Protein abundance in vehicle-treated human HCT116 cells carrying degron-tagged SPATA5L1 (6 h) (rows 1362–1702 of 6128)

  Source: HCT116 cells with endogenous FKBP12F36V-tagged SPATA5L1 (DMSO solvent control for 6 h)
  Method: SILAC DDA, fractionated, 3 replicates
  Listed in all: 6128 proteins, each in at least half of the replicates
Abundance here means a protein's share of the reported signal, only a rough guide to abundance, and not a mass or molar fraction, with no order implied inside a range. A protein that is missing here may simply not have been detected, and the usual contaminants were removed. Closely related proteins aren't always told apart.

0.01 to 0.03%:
gene name	description
AATF	Protein AATF
ABCD3	ATP-binding cassette sub-family D member 3
ABCF2	ATP-binding cassette sub-family F member 2
ACAD9	Complex I assembly factor ACAD9, mitochondrial
ACADM	Medium-chain specific acyl-CoA dehydrogenase, mitochondrial
ACP1	Low molecular weight phosphotyrosine protein phosphatase
ACTL6A	Actin-like protein 6A
ACTR2	Actin-related protein 2
ADNP	Activity-dependent neuroprotector homeobox protein
ADRM1	Proteasomal ubiquitin receptor ADRM1
AKAP8L	A-kinase anchor protein 8-like
AKR1B1	Aldo-keto reductase family 1 member B1
ALDH3A2	Aldehyde dehydrogenase family 3 member A2
ALDOC	Fructose-bisphosphate aldolase C
AP2A2	AP-2 complex subunit alpha-2
AP3S1	AP-3 complex subunit sigma-1
ARFIP1	Arfaptin-1
ARL8B	ADP-ribosylation factor-like protein 8B
ARPC4	Actin-related protein 2/3 complex subunit 4
ATXN10	Ataxin-10
BCL2L13	Bcl-2-like protein 13
BID	BH3-interacting domain death agonist
BLVRA	Biliverdin reductase A
BUB3	Mitotic checkpoint protein BUB3
C11orf98	Uncharacterized protein C11orf98
CAPZA2	F-actin-capping protein subunit alpha-2
CAV1	Caveolin-1
CBX1	Chromobox protein homolog 1
CCDC6	Coiled-coil domain-containing protein 6
CD2AP	CD2-associated protein
CDC73	Parafibromin
CEBPZ	CCAAT/enhancer-binding protein zeta
CHMP1A	Charged multivesicular body protein 1A
CIAO2B	Cytosolic iron-sulfur assembly component 2B
CISD1	CDGSH iron-sulfur domain-containing protein 1
CLIC3	Chloride intracellular channel protein 3
CMBL	Carboxymethylenebutenolidase homolog
CNN2	Calponin-2
COPS3	COP9 signalosome complex subunit 3
COPS5	COP9 signalosome complex subunit 5
COX5A	Cytochrome c oxidase subunit 5A, mitochondrial
COX6B1	Cytochrome c oxidase subunit 6B1
CPD	Carboxypeptidase D
CPSF1	Cleavage and polyadenylation specificity factor subunit 1
CPSF7	Cleavage and polyadenylation specificity factor subunit 7
CPT2	Carnitine O-palmitoyltransferase 2, mitochondrial
CRACD	Capping protein-inhibiting regulator of actin dynamics
CRKL	Crk-like protein
CRYZ	Quinone oxidoreductase
CSNK2A2	Casein kinase II subunit alpha'
CTBP2	C-terminal-binding protein 2
CTNNBL1	Beta-catenin-like protein 1
CUL1	Cullin-1
DARS2	Aspartate--tRNA ligase, mitochondrial
DCAF13	DDB1- and CUL4-associated factor 13
DCP1A	mRNA-decapping enzyme 1A
DDX10	Probable ATP-dependent RNA helicase DDX10
DDX52	Probable ATP-dependent RNA helicase DDX52
DDX56	Probable ATP-dependent RNA helicase DDX56
DECR1	2,4-dienoyl-CoA reductase [(3E)-enoyl-CoA-producing], mitochondrial
DLG1	Disks large homolog 1
DNPEP	Aspartyl aminopeptidase
DRG1	Developmentally-regulated GTP-binding protein 1
EDF1	Endothelial differentiation-related factor 1
EEF1E1	Eukaryotic translation elongation factor 1 epsilon-1
EHD2	EH domain-containing protein 2
EIF1AX/EIF1AY	Eukaryotic translation initiation factor 1A, X-chromosomal
EIF2A	Eukaryotic translation initiation factor 2A
EIF2B2	Translation initiation factor eIF2B subunit beta
ENAH	Protein enabled homolog
EPS15L1	Epidermal growth factor receptor substrate 15-like 1
ERLIN2	Erlin-2
ESF1	ESF1 homolog
ESRP1	Epithelial splicing regulatory protein 1
EWSR1	RNA-binding protein EWS
EXOSC4	Exosome complex component RRP41
F11R	Junctional adhesion molecule A
FAM162A	Protein FAM162A
FECH	Ferrochelatase, mitochondrial
FKBP2	Peptidyl-prolyl cis-trans isomerase FKBP2
FLII	Protein flightless-1 homolog
G3BP2	Ras GTPase-activating protein-binding protein 2
GALE	UDP-glucose 4-epimerase
GATAD2B	Transcriptional repressor p66-beta
GDF15	Growth/differentiation factor 15
GGCT	Gamma-glutamylcyclotransferase
GLRX5	Glutaredoxin-related protein 5, mitochondrial
GNAI2	Guanine nucleotide-binding protein G(i) subunit alpha-2
GNPDA1	Glucosamine-6-phosphate deaminase 1
GOPC	Golgi-associated PDZ and coiled-coil motif-containing protein
GPC1	Glypican-1
GPRC5A	Retinoic acid-induced protein 3
GRB2	Growth factor receptor-bound protein 2
H1-10	Histone H1.10
HADH	Hydroxyacyl-coenzyme A dehydrogenase, mitochondrial
HAT1	Histone acetyltransferase type B catalytic subunit
HEBP1	Heme-binding protein 1
HECTD1	E3 ubiquitin-protein ligase HECTD1
HEXIM1	Protein HEXIM1
HGS	Hepatocyte growth factor-regulated tyrosine kinase substrate
HIBADH	3-hydroxyisobutyrate dehydrogenase, mitochondrial
HM13	Signal peptide peptidase
HMGN1	Non-histone chromosomal protein HMG-14
HPCAL1	Hippocalcin-like protein 1
HSPA4L	Heat shock 70 kDa protein 4L
ICAM1	Intercellular adhesion molecule 1
IDI1	Isopentenyl-diphosphate Delta-isomerase 1
ILKAP	Integrin-linked kinase-associated serine/threonine phosphatase 2C
INTS7	Integrator complex subunit 7
KDM3B	Lysine-specific demethylase 3B
KGD4	Alpha-ketoglutarate dehydrogenase component 4
KLC3	Kinesin light chain 3
KPNA4	Importin subunit alpha-3
LAMP1	Lysosome-associated membrane glycoprotein 1
LARP4	La-related protein 4
LGALS3BP	Galectin-3-binding protein
LSG1	Large subunit GTPase 1 homolog
MACROH2A2	Core histone macro-H2A.2
MAOB	Amine oxidase [flavin-containing] B
MAP1S	Microtubule-associated protein 1S
MAP7	Ensconsin
MDP1	Magnesium-dependent phosphatase 1
MEMO1	Protein MEMO1
MGME1	Mitochondrial genome maintenance exonuclease 1
MIA3	Transport and Golgi organization protein 1 homolog
MIPEP	Mitochondrial intermediate peptidase
MLEC	Malectin
MOV10	Helicase MOV-10
MPRIP	Myosin phosphatase Rho-interacting protein
MRPL11	Large ribosomal subunit protein uL11m
MRPL15	Large ribosomal subunit protein uL15m
MRPL16	Large ribosomal subunit protein uL16m
MRPL37	Large ribosomal subunit protein mL37
MRPL38	Large ribosomal subunit protein mL38
MRPL4	Large ribosomal subunit protein uL4m
MRPL49	Large ribosomal subunit protein mL49
MRPL57	Large ribosomal subunit protein mL63
MRPS14	Small ribosomal subunit protein uS14m
MRPS25	Small ribosomal subunit protein mS25
MRPS26	Small ribosomal subunit protein mS26
MRPS34	Small ribosomal subunit protein mS34
MTA1	Metastasis-associated protein MTA1
MTOR	Serine/threonine-protein kinase mTOR
MYG1	MYG1 exonuclease
NAA25	N-alpha-acetyltransferase 25, NatB auxiliary subunit
NAPRT	Nicotinate phosphoribosyltransferase
NCKAP1	Nck-associated protein 1
NCOA5	Nuclear receptor coactivator 5
NDUFA4	Cytochrome c oxidase subunit NDUFA4
NDUFA6	NADH dehydrogenase [ubiquinone] 1 alpha subcomplex subunit 6
NDUFS8	NADH dehydrogenase [ubiquinone] iron-sulfur protein 8, mitochondrial
NELFA	Negative elongation factor A
NELFB	Negative elongation factor B
NGDN	Neuroguidin
NIT2	Omega-amidase NIT2
NKRF	NF-kappa-B-repressing factor
NMT1	Glycylpeptide N-tetradecanoyltransferase 1
NOC4L	Nucleolar complex protein 4 homolog
NOSIP	Nitric oxide synthase-interacting protein
NPM3	Nucleoplasmin-3
NRDC	Nardilysin
NSA2	Ribosome biogenesis protein NSA2 homolog
NSDHL	Sterol-4-alpha-carboxylate 3-dehydrogenase, decarboxylating
NTMT1	N-terminal Xaa-Pro-Lys N-methyltransferase 1
NUCB2	Nucleobindin-2
NUP107	Nuclear pore complex protein Nup107
NUP153	Nuclear pore complex protein Nup153
NUP160	Nuclear pore complex protein Nup160
NUP210	Nuclear pore membrane glycoprotein 210
NUP214	Nuclear pore complex protein Nup214
NUP62	Nuclear pore glycoprotein p62
NUTF2	Nuclear transport factor 2
OGFR	Opioid growth factor receptor
OXCT1	Succinyl-CoA:3-ketoacid coenzyme A transferase 1, mitochondrial
PABPN1	
PALM2AKAP2	PALM2-AKAP2 fusion protein
PCNP	PEST proteolytic signal-containing nuclear protein
PDCD6	Programmed cell death protein 6
PDHX	Pyruvate dehydrogenase protein X component, mitochondrial
PDLIM5	PDZ and LIM domain protein 5
PDXDC1	Pyridoxal-dependent decarboxylase domain-containing protein 1
PFDN1	Prefoldin subunit 1
PGM2	Phosphopentomutase
PGP	Glycerol-3-phosphate phosphatase
PLS1	Plastin-1
PLXNB2	Plexin-B2
PMM2	Phosphomannomutase 2
POLR1C	DNA-directed RNA polymerases I and III subunit RPAC1
POLR1G	DNA-directed RNA polymerase I subunit RPA34
POMP	Proteasome maturation protein
PPIL1	Peptidyl-prolyl cis-trans isomerase-like 1
PPP1CB	Serine/threonine-protein phosphatase PP1-beta catalytic subunit
PPP1R10	Serine/threonine-protein phosphatase 1 regulatory subunit 10
PPP1R7	Protein phosphatase 1 regulatory subunit 7
PPP1R8	Nuclear inhibitor of protein phosphatase 1
PPP2R2A	Serine/threonine-protein phosphatase 2A 55 kDa regulatory subunit B alpha isoform
PPP2R5D	Serine/threonine-protein phosphatase 2A 56 kDa regulatory subunit delta isoform
PPP6R3	Serine/threonine-protein phosphatase 6 regulatory subunit 3
PRKAR2A	cAMP-dependent protein kinase type II-alpha regulatory subunit
PRP4K	Serine/threonine-protein kinase PRP4 homolog
PRPSAP2	Phosphoribosyl pyrophosphate synthase-associated protein 2
PSMD9	26S proteasome non-ATPase regulatory subunit 9
PSMG1	Proteasome assembly chaperone 1
PTK2	Focal adhesion kinase 1
PTPN11	Tyrosine-protein phosphatase non-receptor type 11
PTPN23	Tyrosine-protein phosphatase non-receptor type 23
PUM1	Pumilio homolog 1
PXN	Paxillin
PYCR2	Pyrroline-5-carboxylate reductase 2
RAB11FIP1	Rab11 family-interacting protein 1
RAB21	Ras-related protein Rab-21
RAB2A	Ras-related protein Rab-2A
RAB5A	Ras-related protein Rab-5A
RAB8A	Ras-related protein Rab-8A
RALB	Ras-related protein Ral-B
RAP1GDS1	Rap1 GTPase-GDP dissociation stimulator 1
RBM17	Splicing factor 45
RDH13	Retinol dehydrogenase 13
REEP5	Receptor expression-enhancing protein 5
REEP6	Receptor expression-enhancing protein 6
RETSAT	All-trans-retinol 13,14-reductase
RFC1	Replication factor C subunit 1
RFC3	Replication factor C subunit 3
RNPS1	RNA-binding protein with serine-rich domain 1
RPA2	Replication protein A 32 kDa subunit
RPL7L1	Ribosomal protein uL30-like
RPRD1B	Regulation of nuclear pre-mRNA domain-containing protein 1B
RRAS	Ras-related protein R-Ras
RRM1	Ribonucleoside-diphosphate reductase large subunit
RRP15	RRP15-like protein
RTTN	Rotatin
S100A10	Protein S100-A10
S100A13	Protein S100-A13
S100A14	Protein S100-A14
SCO1	Protein SCO1 homolog, mitochondrial
SEC24B	Protein transport protein Sec24B
SEC61A1	Protein transport protein Sec61 subunit alpha isoform 1
SEC61B	Protein transport protein Sec61 subunit beta
SERPINB9	Serpin B9
SGPL1	Sphingosine-1-phosphate lyase 1
SH3BP1	SH3 domain-binding protein 1
SH3GL1	Endophilin-A2
SHMT1	Serine hydroxymethyltransferase, cytosolic
SIN3A	Paired amphipathic helix protein Sin3a
SLC12A2	Solute carrier family 12 member 2
SLC25A22	Mitochondrial glutamate carrier 1
SLC25A24	Mitochondrial adenyl nucleotide antiporter SLC25A24
SLC38A2	Sodium-coupled neutral amino acid symporter 2
SMARCA4	SWI/SNF-related matrix-associated actin-dependent regulator of chromatin subfamily A member 4
SMC2	Structural maintenance of chromosomes protein 2
SMCHD1	Structural maintenance of chromosomes flexible hinge domain-containing protein 1
SNRPF	Small nuclear ribonucleoprotein F
SNX5	Sorting nexin-5
SPTLC1	Serine palmitoyltransferase 1
SRM	Spermidine synthase
SRP54	Signal recognition particle subunit SRP54
SRPRA	Signal recognition particle receptor subunit alpha
SRSF10	Serine/arginine-rich splicing factor 10
SSR4	Translocon-associated protein subunit delta
SUCLA2	Succinate--CoA ligase [ADP-forming] subunit beta, mitochondrial
SURF4	Surfeit locus protein 4
TCF25	Ribosome quality control complex subunit TCF25
TERF2	Telomeric repeat-binding factor 2
TEX10	Testis-expressed protein 10
THOC2	THO complex subunit 2
THUMPD1	THUMP domain-containing protein 1
TIAL1	Nucleolysin TIAR
TIMM13	Mitochondrial import inner membrane translocase subunit Tim13
TIMM50	Mitochondrial import inner membrane translocase subunit TIM50
TIMM8A	Mitochondrial import inner membrane translocase subunit Tim8 A
TKFC	Triokinase/FMN cyclase
TM9SF1	Transmembrane 9 superfamily member 1
TM9SF2	Transmembrane 9 superfamily member 2
TNKS1BP1	182 kDa tankyrase-1-binding protein
TNPO3	Transportin-3
TP53BP1	TP53-binding protein 1
TPP1	Tripeptidyl-peptidase 1
TRIP6	Thyroid receptor-interacting protein 6
TRMT112	Multifunctional methyltransferase subunit TRM112-like protein
TSR1	Pre-rRNA-processing protein TSR1 homolog
TUBB3	Tubulin beta-3 chain
TXNDC12	Thioredoxin domain-containing protein 12
UBA2	SUMO-activating enzyme subunit 2
UBA3	NEDD8-activating enzyme E1 catalytic subunit
UBE2H	Ubiquitin-conjugating enzyme E2 H
UBE2O	(E3-independent) E2 ubiquitin-conjugating enzyme
UBFD1	Ubiquitin domain-containing protein UBFD1
UBQLN1	Ubiquilin-1
UBTF	Nucleolar transcription factor 1
UBXN1	UBX domain-containing protein 1
UCHL5	Ubiquitin carboxyl-terminal hydrolase isozyme L5
UGP2	UTP--glucose-1-phosphate uridylyltransferase
UTP20	Small subunit processome component 20 homolog
VPS26A	Vacuolar protein sorting-associated protein 26A
WDR3	WD repeat-containing protein 3
WDR46	WD repeat-containing protein 46
WDR77	Methylosome protein WDR77
YARS2	Tyrosine--tRNA ligase, mitochondrial
YKT6	Synaptobrevin homolog YKT6
ZC3H14	Zinc finger CCCH domain-containing protein 14
ZC3H15	Zinc finger CCCH domain-containing protein 15
ZFR	Zinc finger RNA-binding protein
ZNF638	Zinc finger protein 638

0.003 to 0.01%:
gene	protein
A0A1W2PRB8	Cofactor required for Sp1 transcriptional activation subunit 6
AHCTF1	Protein ELYS
ARMT1	Damage-control phosphatase ARMT1
BTF3L4	Transcription factor BTF3 homolog 4
CDCP1	CUB domain-containing protein 1
CHAMP1	Chromosome alignment-maintaining phosphoprotein 1
FAM83H	Protein FAM83H
HACD3	Very-long-chain (3R)-3-hydroxyacyl-CoA dehydratase 3
HMGN4	High mobility group nucleosome-binding domain-containing protein 4
ILK	Scaffold protein ILK
LSR	Lipolysis-stimulated lipoprotein receptor
MAT2B	Methionine adenosyltransferase 2 subunit beta
MDC1	Mediator of DNA damage checkpoint protein 1
MPP7	MAGUK p55 subfamily member 7
MRPL9	Large ribosomal subunit protein bL9m
MTPN	Myotrophin
MYDGF	Myeloid-derived growth factor
MYO6	Unconventional myosin-VI
NDUFV2	NADH dehydrogenase [ubiquinone] flavoprotein 2, mitochondrial
NUFIP2	FMR1-interacting protein NUFIP2
PAF1	RNA polymerase II-associated factor 1 homolog
PGRMC1	Membrane-associated progesterone receptor component 1
PGRMC2	Membrane-associated progesterone receptor component 2
PPP1R2/PPP1R2B	Protein phosphatase inhibitor 2
PSME3	Proteasome activator complex subunit 3
PTPA	Serine/threonine-protein phosphatase 2A activator
RALA	Ras-related protein Ral-A
RFC5	Replication factor C subunit 5
RPA3	Replication protein A 14 kDa subunit
RSU1	Ras suppressor protein 1
SCAF4	SR-related and CTD-associated factor 4
SEPHS1	Selenide, water dikinase 1
SKIC8	Superkiller complex protein 8
SMARCD2	SWI/SNF-related matrix-associated actin-dependent regulator of chromatin subfamily D member 2
SMS	Spermine synthase
SNX6	Sorting nexin-6
TOMM5	Mitochondrial import receptor subunit TOM5 homolog
UBXN7	UBX domain-containing protein 7